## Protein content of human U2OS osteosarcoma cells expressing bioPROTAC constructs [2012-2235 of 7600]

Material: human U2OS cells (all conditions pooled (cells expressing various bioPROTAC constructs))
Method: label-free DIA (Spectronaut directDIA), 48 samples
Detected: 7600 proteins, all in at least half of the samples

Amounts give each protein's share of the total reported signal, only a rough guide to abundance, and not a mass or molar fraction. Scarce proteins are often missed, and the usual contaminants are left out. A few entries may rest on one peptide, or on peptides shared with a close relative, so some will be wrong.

BABAM2: 50 ppm; MOB4: 50 ppm; SLC16A1: 50 ppm; PPP1R18: 50 ppm; PPP2R1B: 50 ppm; SEC23IP: 50 ppm; SPTLC1: 50 ppm; CARM1: 50 ppm; MMUT: 50 ppm; GRIPAP1: 50 ppm; NDUFAF4: 50 ppm; EPS8L2: 50 ppm; CSTB: 50 ppm; TBL3: 49 ppm; TUBB3: 49 ppm; HSPA13: 49 ppm; RPL29: 49 ppm; STRN4: 49 ppm; SPECC1L: 49 ppm; SART3: 49 ppm.
MTX1: 49 ppm; CLPB: 49 ppm; SCFD1: 49 ppm; STAT3: 49 ppm; CCDC97: 49 ppm; BRIX1: 49 ppm; GSDME: 49 ppm; TMSB15A/TMSB15B: 49 ppm; TRIM33: 49 ppm; HSBP1: 49 ppm; EXOSC8: 49 ppm; PTBP2: 49 ppm; MLEC: 49 ppm; RNF2: 49 ppm; HECTD1: 49 ppm; GLG1: 49 ppm; RTF1: 49 ppm; ADD3: 49 ppm; GTF3C5: 49 ppm; SOD2: 49 ppm.
MTDH: 49 ppm; NOL8: 49 ppm; FAF2: 49 ppm; WAPL: 49 ppm; STT3B: 49 ppm; MBTPS1: 48 ppm; CRELD2: 48 ppm; ARL8A: 48 ppm; TP53BP1: 48 ppm; RPL18A: 48 ppm; PAPSS1: 48 ppm; MCTS1: 48 ppm; MAX: 48 ppm; YARS2: 48 ppm; PUS1: 48 ppm; MAGT1: 48 ppm; AKT1S1: 48 ppm; KRI1: 48 ppm; ADD1: 48 ppm; PAK1: 48 ppm.
DNPEP: 48 ppm; KIF2C: 48 ppm; LIG3: 48 ppm; SYAP1: 48 ppm; EEA1: 47 ppm; CIT: 47 ppm; CLIP1: 47 ppm; DNTTIP2: 47 ppm; VRK1: 47 ppm; FAH: 47 ppm; NDRG1: 47 ppm; RMDN1: 47 ppm; UBE2S: 47 ppm; INTS9: 47 ppm; KNSTRN: 47 ppm; ECI1: 47 ppm; CDC123: 47 ppm; SGPL1: 47 ppm; GALK1: 47 ppm; NELFB: 47 ppm.
ARHGEF6: 47 ppm; NUP62: 47 ppm; CNOT3: 47 ppm; DAZAP1: 47 ppm; ALDH4A1: 47 ppm; PPP1R9B: 47 ppm; CLCC1: 47 ppm; TACC3: 47 ppm; EIF3K: 47 ppm; POMP: 47 ppm; PTRH2: 47 ppm; KRR1: 47 ppm; SEPTIN11: 47 ppm; MAD1L1: 47 ppm; NOP58: 46 ppm; PPM1B: 46 ppm; VPS26A: 46 ppm; RELA: 46 ppm; DYNLL1: 46 ppm; ZNF622: 46 ppm.
GIPC1: 46 ppm; SPG21: 46 ppm; RBM27: 46 ppm; RBM12B: 46 ppm; DNAL1: 46 ppm; RBX1: 46 ppm; DUSP3: 46 ppm; TERF2IP: 46 ppm; DHCR24: 46 ppm; FHL1: 46 ppm; SCCPDH: 46 ppm; GLIPR2: 46 ppm; SNRPF: 46 ppm; PDCD2: 46 ppm; MRPS9: 46 ppm; MT-ATP8: 46 ppm; NUP58: 46 ppm; YTHDF2: 46 ppm; ITGB5: 46 ppm; CDK7: 46 ppm.
PPP2R5D: 46 ppm; INIP: 45 ppm; TNS1: 45 ppm; GEMIN5: 45 ppm; TRIP6: 45 ppm; ZNF263: 45 ppm; SYF2: 45 ppm; NT5DC2: 45 ppm; PALS2: 45 ppm; NTPCR: 45 ppm; GTF3C3: 45 ppm; AIDA: 45 ppm; MBOAT7: 45 ppm; NOB1: 45 ppm; H1-1: 45 ppm; NCK1: 45 ppm; UBR5: 45 ppm; HDGFL3: 45 ppm; CLU: 45 ppm; DDX54: 45 ppm.
FTH1: 45 ppm; UBE4B: 45 ppm; REPS1: 45 ppm; PRIM1: 45 ppm; TOM1: 45 ppm; ENOPH1: 45 ppm; OGFR: 45 ppm; IWS1: 45 ppm; MRPS33: 45 ppm; RRAS2: 45 ppm; PELP1: 45 ppm; LGALS3BP: 45 ppm; RNPS1: 45 ppm; NIF3L1: 45 ppm; PFKP: 44 ppm; THOC2: 44 ppm; DRG2: 44 ppm; CRABP2: 44 ppm; LLGL1: 44 ppm; RBBP5: 44 ppm.
GDI1: 44 ppm; PPP1R10: 44 ppm; ARFGAP2: 44 ppm; C8orf82: 44 ppm; RNF20: 44 ppm; SYMPK: 44 ppm; ZPR1: 44 ppm; CDC73: 44 ppm; NDUFB3: 44 ppm; DPF2: 44 ppm; SNRPC: 44 ppm; PMM1: 44 ppm; TBCC: 44 ppm; PGM3: 44 ppm; EEF1E1: 44 ppm; OXSR1: 44 ppm; RTF2: 44 ppm; BBLN: 44 ppm; ERLIN2: 44 ppm; NUP153: 44 ppm.
NDUFA5: 44 ppm; MRE11: 44 ppm; IRF2BP2: 44 ppm; RAB3B: 44 ppm; DIAPH1: 44 ppm; SLC20A1: 44 ppm; CUSTOS: 44 ppm; SPAG5: 44 ppm; CCNK: 44 ppm; CSNK2A2: 44 ppm; ABI2: 44 ppm; DHX36: 44 ppm; ATP2B1: 44 ppm; PAK4: 44 ppm; ZNF516: 44 ppm; STX7: 44 ppm; AFG2A: 44 ppm; BCAT1: 44 ppm; RECQL5: 43 ppm; SLC25A22: 43 ppm.
TRMT5: 43 ppm; UBE2C: 43 ppm; UBE2G2: 43 ppm; PC: 43 ppm; RAD50: 43 ppm; MLF2: 43 ppm; CETN2: 43 ppm; JUND: 43 ppm; LAMC1: 43 ppm; SPCS2: 43 ppm; DAD1: 43 ppm; CD320: 43 ppm; PLGRKT: 43 ppm; PPIL4: 43 ppm; GNA12: 43 ppm; SEC63: 43 ppm; COLGALT1: 43 ppm; POLR2L: 43 ppm; ECHDC1: 43 ppm; ACAD9: 43 ppm.
MPST: 43 ppm; ITGA2: 43 ppm; ORC2: 43 ppm; DUSP12: 43 ppm.